## Mus musculus Beta-defensin 3 (Defb3)

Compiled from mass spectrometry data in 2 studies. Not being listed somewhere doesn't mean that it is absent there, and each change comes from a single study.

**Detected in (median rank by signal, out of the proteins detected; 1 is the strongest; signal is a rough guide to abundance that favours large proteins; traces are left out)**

• saliva	no. 1400 of 2700 (1 study)

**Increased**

• imiquimod with vehicle gel vs vehicle gel only [back skin of adult mice]: quantified only in IMQ + vehicle (n=6)

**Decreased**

• zileuton vs vehicle gel, both with imiquimod [back skin of adult mice]: 2.7-fold (n=6)
• cligosiban vs vehicle gel, both with imiquimod [back skin of adult mice]: 3.2-fold (n=6)
• anti-IL-17RA antibody vs vehicle gel, both with imiquimod [back skin of adult mice]: 2.6-fold (n=6)